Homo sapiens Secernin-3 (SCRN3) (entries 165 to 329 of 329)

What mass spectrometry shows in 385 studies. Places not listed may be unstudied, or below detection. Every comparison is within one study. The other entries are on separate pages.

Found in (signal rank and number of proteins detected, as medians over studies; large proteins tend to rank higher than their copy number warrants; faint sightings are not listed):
  1321N1 cells [rank 5200 of 11000 (1 study)]
  liver endothelial cells [rank 4600 of 8400 (1 study)]
  Calu-3 cells (Homo sapiens with Severe acute respiratory syndrome coronavirus 2) [rank 4300 of 7500 (2 studies, 3600 to 5000)]
  prefrontal cortex [rank 4600 of 8500 (1 study)]
  cancer-associated fibroblasts [rank 4100 of 6700 (2 studies, 4000 to 4200)]
  Mono-Mac-6 cells [rank 3800 of 6000 (1 study)]
  KBM-7 cells [rank 4300 of 7500 (1 study)]
  HMy2.C1R cells [rank 4400 of 7700 (1 study)]
  MEG-01 cells [rank 4300 of 7400 (1 study)]
  aortic endothelial cells [rank 4700 of 8600 (1 study)]
  T24 cells [rank 4400 of 7700 (2 studies, 3700 to 5200)]
  renal proximal tubular epithelial cells [rank 4400 of 7500 (1 study)]
  patient-derived tumoroids [rank 4100 of 6600 (1 study)]
  ARPE-19 cells [rank 4600 of 8300 (1 study)]
  A375 cells [rank 4600 of 8000 (4 studies, 3200 to 5800)]
  bronchial epithelial cells (Homo sapiens with Severe acute respiratory syndrome-related coronavirus) [rank 3800 of 5400 (1 study)]
  Jurkat cells [rank 4200 of 6800 (9 studies, middle half 3700 to 4300)]
  umbilical vein endothelial cells [rank 3900 of 5900 (2 studies, 3300 to 4500)]
  LNCaP AI cells [rank 4200 of 6700 (1 study)]
  COR-L24 cells [rank 4700 of 8500 (1 study)]
  RCC4 cells [rank 4100 of 6300 (1 study)]
  kidney endothelial cells [rank 4800 of 8500 (1 study)]
  hESC-derived organoids [rank 4400 of 7200 (1 study)]
  MDA-MB-231 cells [rank 4300 of 7000 (7 studies, 3700 to 5400)]
  renal proximal tubular epithelial cells (Homo sapiens with BK polyomavirus) [rank 4500 of 7500 (1 study)]
  KM12L4a cells [rank 3900 of 5600 (1 study)]
  KM12SM cells [rank 4300 of 6700 (1 study)]
  endothelial colony forming cells [rank 4800 of 8300 (1 study)]
  NB4 cells [rank 4100 of 6000 (1 study)]
  LS1034 cells [rank 4700 of 7900 (1 study)]
  SW620 cells [rank 4500 of 7300 (2 studies, 4300 to 4700)]
  SUM159PT cells [rank 4400 of 6800 (2 studies, 4200 to 4500)]
  HEL92.1.7 cells [rank 4000 of 5800 (1 study)]
  MFM223 and MDA-MB-231 cells [rank 4400 of 6900 (1 study)]
  iPSC-derived endothelial cells [rank 4400 of 6700 (1 study)]
  LPS141 cells [rank 4800 of 8200 (1 study)]
  prostate cancer organoids [rank 4500 of 7100 (1 study)]
  iPSC-derived cardiomyocytes [rank 4300 of 6500 (1 study)]
  OPM-2 cells [rank 4800 of 8100 (1 study)]
  BLM cells [rank 4700 of 7700 (1 study)]
  MEL202 R625G-DEG cells [rank 4700 of 7900 (1 study)]
  articular chondrocytes [rank 4600 of 7200 (1 study)]
  dermal microvascular endothelial cells [rank 4400 of 6700 (2 studies, 4300 to 4500)]
  jejunal enteroids [rank 4400 of 6700 (1 study)]
  HT-29 cells [rank 5200 of 9400 (2 studies, 4400 to 6100)]
  leukemic stem/progenitor cells [rank 4800 of 7800 (1 study)]
  blood outgrowth endothelial cells [rank 4900 of 8300 (1 study)]
  microglia [rank 4600 of 7200 (1 study)]
  T-REx-293 cells [rank 5100 of 8900 (1 study)]
  pancreas [rank 4300 of 6200 (1 study)]
  HAP1 cells [rank 4800 of 7600 (5 studies, 4100 to 5800)]
  A431 cells [rank 4900 of 7900 (1 study)]
  HepG2 cells [rank 5200 of 8900 (2 studies, 4700 to 5600)]
  BT-549 cells [rank 4700 of 7200 (2 studies, 4400 to 4900)]
  intestinal organoid monolayers [rank 4400 of 6300 (1 study)]
  T-ALL cells [rank 4700 of 7500 (1 study)]
  HUVEC [rank 5100 of 8500 (3 studies, 4000 to 5100)]
  U2OS cells [rank 4800 of 7600 (5 studies, 2700 to 5300)]
  BE(2)-C cells [rank 4700 of 7400 (1 study)]
  NCI-H1975 cells [rank 4900 of 7900 (1 study)]
  TT cells [rank 5000 of 8100 (1 study)]
  A549 cells (Homo sapiens with Influenza A virus) [rank 5200 of 8800 (2 studies, 4700 to 5800)]
  MCF-7 cells [rank 4800 of 7400 (7 studies, 3300 to 5100)]
  metastatic pancreatic ductal adenocarcinoma tumor [rank 4700 of 7000 (1 study)]
  fibroblasts (Homo sapiens with human cytomegalovirus) [rank 4600 of 6600 (1 study)]
  cholangiocytes [rank 4900 of 7500 (1 study)]
  LP-1 cells [rank 5100 of 8100 (1 study)]
  brain endothelial cells [rank 5200 of 8500 (1 study)]
  GSC456 glioblastoma stem cells [rank 4700 of 7000 (1 study)]
  mobilized peripheral blood CD34+ cells [rank 5200 of 8300 (1 study)]
  Huh7 cells [rank 5400 of 9000 (4 studies, 3100 to 6400)]
  MIA PaCa-2 cells [rank 4800 of 7000 (3 studies, 4100 to 5800)]
  U-87 MG cells [rank 4900 of 7400 (3 studies, 1100 to 5000)]
  SNU-C5 cells [rank 5100 of 8000 (1 study)]
  kidney tubular epithelial cells [rank 5500 of 9200 (1 study)]
  ovarian tumor [rank 5400 of 8900 (1 study)]
  SNU-C5 cells (Homo sapiens with Escherichia coli) [rank 5500 of 9100 (1 study)]
  giant cell tumor of bone cells [rank 4900 of 7000 (1 study)]
  embryoid bodies [rank 5000 of 7200 (1 study)]
  iPSC-derived macrophages [rank 5600 of 9100 (1 study)]
  prostate cancer cells [rank 5800 of 9600 (1 study)]
  HCT116 cells [rank 6100 of 11000 (1 study)]
  head and neck squamous cell carcinoma tumor [rank 5700 of 9200 (1 study)]
  fibroblasts (Homo sapiens with Murine respirovirus) [rank 5100 of 7300 (1 study)]
  fibroblasts [rank 5100 of 7300 (1 study)]
  MAST109 cells [rank 5600 of 8700 (1 study)]
  MDA-MB-468 cells [rank 6200 of 11000 (1 study)]
  LS180 cells [rank 6300 of 11000 (1 study)]
  NCI-H2030 cells [rank 5400 of 7900 (1 study)]
  RC-K8 cells [rank 5500 of 7800 (1 study)]
  Merkel cell carcinoma xenograft tumor (Homo sapiens with Mus musculus) [rank 6500 of 11000 (1 study)]
  lentoid bodies [rank 5900 of 8700 (1 study)]
  NCI-H929 cells [rank 5900 of 8500 (1 study)]

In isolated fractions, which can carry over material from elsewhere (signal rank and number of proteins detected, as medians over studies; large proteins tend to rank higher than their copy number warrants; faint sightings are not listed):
  SW480 cells, culture medium [rank 1400 of 5100 (1 study)]

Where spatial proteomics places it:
  cytosol [NCI-H2009 cells, Flp-In 293 cells, U2OS cells, HEK293 cells, SGBS adipocytes, SGBS preadipocytes, A549 cells]

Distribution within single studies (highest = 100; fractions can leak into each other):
  autonomic ganglia cancer cell lines 100, kidney cancer cell lines 86, bone cancer cell lines 83, pleura cancer cell lines 83, down to esophagus cancer cell lines 36
  HCC1419 cells 100, HCC38 cells 87, BT-20 cells 87, T47D cells 86, down to CAL-51 cells 54
  MDA-MB-453 cells 100, HCC1937 cells 66, MDA-MB-231 cells 66, SUM185PE cells 63, down to HCC2157 cells 50
  U-937 cells 100, MM6 cells 72, MM1 cells 70, UT-7 cells 65, down to ML-2 cells 29
  SK-N-AS cells 100, HEK293T cells 76, Jurkat cells 41, CAL-33 cells 31
  SNU-387 cells 100, HuH-1 cells 56, HLF cells 54, PLC/PRF/5 cells 47, down to HepG2 cells 18
  SK-MEL-147 cells 100, SK-MEL-2 cells 97, K562 cells 88, Jurkat cells 62, down to NCI-H2030 cells 35

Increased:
  cortical organoids (IDMA medium) vs undifferentiated iPSCs [10-week cortical organoids differentiated from human induced pluripotent stem cells vs human induced pluripotent stem cells (UCLiOO017-A-1 line)]: quantified only in IDMA organoid (n=3)
  cortical organoids (BrainPhys medium) vs undifferentiated iPSCs [10-week cortical organoids differentiated from human induced pluripotent stem cells vs human induced pluripotent stem cells (UCLiOO017-A-1 line)]: quantified only in BrainPhys organoid (n=3)
  14 days of differentiation (PBS) vs undifferentiated [human neural stem cells differentiated in culture for 14 days vs human neural stem cells in culture]: 1.7-fold (n=3)
  rosiglitazone vs solvent control [adipocytes differentiated in culture from stromal vascular fraction cells of human subcutaneous adipose tissue]: 1.8-fold (n=7)
  embryoid bodies vs iPSCs [embryoid bodies differentiated from human hi12 iPSCs vs human hi12 induced pluripotent stem cells]: 3.4-fold (n=3)
  embryoid body differentiation vs undifferentiated stem cells [embryoid bodies differentiated from human H9 embryonic stem cells vs human H9 embryonic stem cells]: 1.8-fold (n=3)
  chronic heat stress 39 °C for 4 days vs 37 °C, Hsp90α knockout [human HEK293T cells]: 1.6-fold (n=3)
  chronic heat stress 39 °C for 4 days vs 37 °C, Hsp90β knockout [human HEK293T cells]: 1.5-fold (n=3)
  Ngn2-induced neurons (18 days) vs hiPSCs [human hiPSC-derived Ngn2-induced neurons vs human hiPSCs]: 16-fold (n=2)
  day 1 vs day 0 of neuronal differentiation [H9 human embryonic stem cells differentiating into induced neurons by NGN2 induction]: 1.8-fold (n=2)
  day 2 vs day 0 of neuronal differentiation [H9 human embryonic stem cells differentiating into induced neurons by NGN2 induction]: 3.8-fold (n=2)
  day 4 vs day 0 of neuronal differentiation [H9 human embryonic stem cells differentiating into induced neurons by NGN2 induction]: 6.8-fold (n=2)
  day 6 vs day 0 of neuronal differentiation [H9 human embryonic stem cells differentiating into induced neurons by NGN2 induction]: 8.2-fold (n=2); this study has 3 more such comparisons
  day 7 of neuronal induction vs undifferentiated iPSCs [human iPSC-derived cells carrying doxycycline-inducible NGN2, cultured feeder-free]: 10-fold (n=3)
  day 14 of neuronal induction vs undifferentiated iPSCs [human iPSC-derived cells carrying doxycycline-inducible NGN2, cultured feeder-free]: 7.3-fold (n=3)
  day 60 vs day 5 of maturation, wild type [human iPSC-derived cardiomyocytes]: 37-fold (n=3)
  day 60 vs day 5 of maturation, cTnC D65A mutant [human iPSC-derived cardiomyocytes]: 16-fold (n=3)
  iPSC-derived endothelial cells (day 21) vs undifferentiated iPSCs [human iPSC-derived endothelial cells vs human induced pluripotent stem cells]: 4.3-fold (n=3)
  day 17 of differentiation vs day 0 [human induced pluripotent stem cells differentiated into keratinocytes in culture]: quantified only in Day 17 (n=5)
  passage 0 vs day 17 of differentiation [human induced pluripotent stem cells differentiated into keratinocytes in culture]: 1.8-fold (n=5)
  day 10 of neuronal differentiation vs undifferentiated iPSCs [human KOLF2.1J iPSCs differentiated into neurons in culture]: 1.7-fold (n=5)
  day 14 of neuronal differentiation vs undifferentiated iPSCs [human KOLF2.1J iPSCs differentiated into neurons in culture]: 1.7-fold (n=5)
  day 21 of neuronal differentiation vs undifferentiated iPSCs [human KOLF2.1J iPSCs differentiated into neurons in culture]: 1.7-fold (n=5)
  day 28 of neuronal differentiation vs undifferentiated iPSCs [human KOLF2.1J iPSCs differentiated into neurons in culture]: 1.7-fold (n=5)
  apical-out suspension culture vs Matrigel culture, both in differentiation medium for 6 days [human jejunal enteroids derived from adult stem cells]: 1.9-fold (n=4)
  differentiation day 3 (72 h) vs proliferating myoblasts (day -1) [immortalized human KM155C25 skeletal muscle satellite cells]: 1.5-fold (n=3)
  differentiation day 4 (96 h) vs proliferating myoblasts (day -1) [immortalized human KM155C25 skeletal muscle satellite cells]: 1.7-fold (n=3)
  LNCaP prostate cancer cells vs benign RWPE-1 cells, both in MEM [human LNCaP prostate cancer cells vs human RWPE-1 benign prostate epithelial cells]: 2-fold (n=3)
  day 15 of differentiation vs day 0, wild type [human LUHMES cells differentiated towards neurons in culture]: 1.7-fold (n=3)
  tamoxifen-resistant (TAMR) vs parental, both serum-starved and unstimulated [human MCF7 breast cancer cells]: 1.6-fold (n=3)
  tamoxifen-resistant (TAMR) cells with 4-hydroxytamoxifen vs parental cells in normal medium [human MCF7 breast cancer cells]: 1.9-fold (n=3)
  radioresistant vs parental (radiosensitive) [human MDA-MB-231 triple-negative breast cancer cells]: 3.4-fold (n=3)
  day 10 vs day 1 of differentiation, with IGF1 [primary human myotubes differentiated in culture from skeletal muscle myoblasts in serum-free medium]: 1.5-fold (n=4)
  day 59 duct-like organoids vs day 13 pancreatic progenitors [pancreatic cells differentiated in vitro from human embryonic stem cell line HUES8]: 1.6-fold (n=3)
  ZNF217 knockout vs wild type [human RC-K8 lymphoma cell clones]: 1.7-fold (n=4)
  STAU1 knockdown vs control [human RD embryonal rhabdomyosarcoma cells]: 2-fold (n=3)
  day 8 vs day 0 of neuronal induction, 2D culture [human ReNcell neural stem cells differentiated into neurons]: 1.7-fold (n=2)
  day 18 vs day 0 of neuronal induction, 2D culture [human ReNcell neural stem cells differentiated into neurons]: 1.6-fold (n=2)
  early-onset Alzheimer's disease vs age-matched cognitively unimpaired younger controls [post-mortem middle temporal lobe grey matter from human donors]: 2-fold (n=11)

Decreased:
  22Rv1 prostate cancer cells vs benign RWPE-1 cells, both in MEM [human 22Rv1 prostate cancer cells vs human RWPE-1 benign prostate epithelial cells]: 1.6-fold (n=3)
  LIN28B siRNA vs non-targeting control siRNA [human Daoy medulloblastoma cells]: 1.5-fold (n=3)
  cPDS vs untreated [human HEK293T cells]: 1.7-fold (n=5)
  MG132 (from 2 h after infection) vs no MG132, in vaccinia virus infection at 12 h [human HFFF-TERT fibroblasts]: 1.4-fold (n=3)
  iPSC 201B7 vs parental dermal fibroblasts [human induced pluripotent stem cells 201B7 vs human dermal fibroblasts HDF1388 in culture]: 140-fold (n=3)
  chronic BRAF-inhibitor resistant vs parental, both DMSO-treated [human K029A melanoma cells]: 1.7-fold (n=3)
  lymphocyte-rich hepatocellular carcinoma vs adjacent normal tissue [formalin-fixed paraffin-embedded liver tissue from patients with hepatocellular carcinoma]: 1.8-fold (n=13)
  5 uM brequinar (24 h) vs DMSO [human PaTu-8988T pancreatic cancer cells]: 1.3-fold (n=3)
  JNJ-64619178 plus indisulam (96 h) vs DMSO [human PSN1 pancreatic cancer cells]: 1.6-fold (n=8)
  retinoic acid in 10% FBS for 6 days vs undifferentiated [human SH-SY5Y neuroblastoma cells]: 1.6-fold (n=3)
  500 nM decitabine vs untreated [human SKOV3-IP1 ovarian cancer cells]: quantified only in control (n=3)
  MZ1-resistant vs parental [human SUM159 breast cancer cells]: 1.6-fold (n=4)
  reconditioning with whole blood vs decellularized [tissue-engineered human veins]: 1.3-fold (n=15)

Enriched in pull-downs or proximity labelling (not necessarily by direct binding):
  with hydroxylamine vs without hydroxylamine [acyl-biotin exchange pull-downs from human HEK293T cells]: 6.3-fold (n=2)
  TTP zinc-finger mutant-APEX2 pull-down vs GFP-APEX2 control [streptavidin pull-downs of APEX2-labelled proteins from doxycycline-induced human HEK293T cells expressing APEX2 fusion constructs]: 4.8-fold (n=3)
  N3pSof probe (200 µM) vs DMSO [probe-labelled protein enrichments from human HEK293T cells]: 2.5-fold (n=4)
  proN6pA probe (100 µM) vs DMSO [probe-labelled protein enrichments from human HEK293T cells]: 2.3-fold (n=4)

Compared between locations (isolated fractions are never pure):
  nucleus vs cytosol, resting cells [Homo sapiens CD4+ T cells]: 5.1-fold lower (n=3)
  membrane/organelle fraction vs cytosol, resting cells [Homo sapiens CD4+ T cells]: 3.7-fold lower (n=3)
  fibroblasts vs iPSCs [Homo sapiens]: 6.9-fold higher (n=3)
  nuclear fraction vs cytoplasmic fraction [Homo sapiens HEK293F cells]: quantified only in cytoplasm input (n=4)
  HepG2 cells vs PH5CH hepatocytes [Homo sapiens]: 2.1-fold lower (n=3)
  HUVECs vs iPSCs [Homo sapiens]: 5.8-fold higher (n=3)